== Gephyrin (Gphn), Rattus norvegicus [Q03555] ==

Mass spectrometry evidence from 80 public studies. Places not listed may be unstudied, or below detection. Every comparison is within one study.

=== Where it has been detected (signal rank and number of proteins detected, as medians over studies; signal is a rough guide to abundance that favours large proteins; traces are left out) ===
- lateral septum  #290 of 3800 (1 study)
- medial amygdala  #420 of 4500 (1 study)
- medial prefrontal cortex  #540 of 4500 (1 study)
- hippocampus  #550 of 4200 (10 studies, middle half 500 to 670)
- neocortex  #490 of 3300 (1 study)
- nucleus accumbens  #690 of 5900 (2 studies, 680 to 710)
- spinal dorsal horn  #450 of 1700 (1 study)
- frontal cortex  #840 of 5800 (2 studies, 640 to 1000)
- NR8383 cells  #710 of 3700 (2 studies, 410 to 1000)
- brain  #710 of 3200 (9 studies, middle half 530 to 720)
- cortical neurons  #720 of 3300 (2 studies, 660 to 790)
- NR8383 macrophages  #460 of 1300 (1 study)
- oligodendrocyte precursor cells  #780 of 3400 (1 study)
- spinal cord  #1100 of 5500 (4 studies, 740 to 1300)
- visual cortex  #780 of 1900 (1 study)
- cerebral cortex  #1100 of 3900 (1 study)
- cultured neuronal cells  #1500 of 6300 (1 study)
- trigeminal ganglion  #1400 of 4800 (1 study)
- liver  #1200 of 3300 (12 studies, middle half 1100 to 1300)
- kidney  #1400 of 4000 (6 studies, 1100 to 2300)
- INS-1 832/13 cells  #1300 of 3200 (1 study)
- neurointermediate lobe of pituitary  #2000 of 7400 (2 studies, 1000 to 3000)
- primitive heart tube  #2000 of 7100 (1 study)
- PC12 cells  #1500 of 3600 (3 studies, 720 to 1600)
- left atrium  #1900 of 5600 (1 study)
- Sertoli cells  #1700 of 4400 (1 study)
- skeletal muscle  #1500 of 3400 (1 study)
- right atrium  #2000 of 5700 (1 study)
- cerebellum molecular layer  #1900 of 5100 (1 study)
- kidney tubules  #2100 of 5900 (1 study)
- left ventricle  #2000 of 5400 (1 study)
- heart primordium  #2300 of 7200 (1 study)
- ovary  #1400 of 2400 (1 study)
- right ventricle  #2100 of 5300 (1 study)
- spleen  #1500 of 2600 (1 study)
- lung  #2100 of 5100 (3 studies, 1600 to 3600)
- INS-1 cells  #2100 of 5000 (1 study)
- primary hepatocytes  #1400 of 2200 (1 study)
- heart  #2000 of 4300 (8 studies, middle half 1500 to 2400)
- cardiomyocytes  #2100 of 4800 (2 studies, 1800 to 2400)
- heart ventricle  #1400 of 2100 (1 study)
- testis  #1800 of 3000 (4 studies, 1600 to 2000)
- submandibular gland  #2300 of 4700 (1 study)
- glomerulus  #2600 of 6200 (1 study)
- cerebellar white matter  #2400 of 4900 (1 study)
- INS-1E cells  #3900 of 10000 (1 study)
- prostate  #2600 of 3900 (1 study)
- R28 cells  #2800 of 4200 (1 study)
- spermatocytes  #2900 of 4300 (1 study)
- bone marrow mesenchymal stromal cells  #4400 of 7300 (1 study)

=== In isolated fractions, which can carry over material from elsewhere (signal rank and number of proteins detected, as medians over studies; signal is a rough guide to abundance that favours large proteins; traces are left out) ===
- frontal cortex, synaptosomes  #710 of 6700 (1 study)
- striatum, membranes  #520 of 2400 (1 study)
- hippocampus, synaptosomes  #620 of 2100 (1 study)
- hippocampus, synaptoneurosomes  #1100 of 3800 (1 study)
- INS-1E cells, cytoplasm  #1800 of 6800 (1 study)

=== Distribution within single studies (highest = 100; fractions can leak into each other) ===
- brain 100, liver 39, kidney 26, skeletal muscle 13, down to lung 10
- fractions of INS-1E cells: cytoplasm 100, whole 29, nucleus 9, membranes 3

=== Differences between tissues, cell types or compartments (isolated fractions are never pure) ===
- Rattus norvegicus; brain vs liver: 1.6-fold higher (n=3)
- Rattus norvegicus INS-1E cells; cytoplasm vs total lysate: 2.4-fold higher (n=3)
- Rattus norvegicus INS-1E cells; membrane fraction vs total lysate: 12-fold lower (n=3)
- Rattus norvegicus INS-1E cells; nucleus vs total lysate: 3.6-fold lower (n=3)
- Rattus norvegicus; kidney vs lung: 3.1-fold higher (n=8, technical repeats)
- Rattus norvegicus; liver vs brain: 2.7-fold lower (n=8, technical repeats)
- Rattus norvegicus; lung vs kidney: 2-fold lower (n=4)
- Rattus norvegicus; skeletal muscle vs liver, both fresh frozen: 1.6-fold lower (n=4)
- Rattus norvegicus; testis vs liver, both fresh frozen: 2.3-fold lower (n=4)
- Rattus norvegicus; testis vs kidney: 1.6-fold lower (n=4)

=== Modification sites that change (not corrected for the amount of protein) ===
- S201 phosphorylation (Q03555): differentiated rat L6 myotubes; hyperosmotic stress vs untreated: 2.4-fold lower (n=3)
- S207 phosphorylation (Q03555): differentiated rat L6 myotubes; hyperosmotic stress vs untreated: 2.4-fold lower (n=3)
- S213 phosphorylation (Q03555): differentiated rat L6 myotubes; AICAR and A-769662 vs untreated: 72-fold lower (n=3)
- S283 phosphorylation (Q03555): differentiated rat L6 myotubes; aripiprazole vs untreated: 1.9-fold lower (n=4)
- S283 phosphorylation (Q03555): differentiated rat L6 myotubes; hyperosmotic stress vs untreated: 2.5-fold higher (n=3)
- S337 phosphorylation (Q03555): differentiated rat L6 myotubes; berberine vs untreated: 2.6-fold higher (n=4)
- S337 phosphorylation (Q03555): differentiated rat L6 myotubes; DNP vs untreated: 4.5-fold higher (n=4)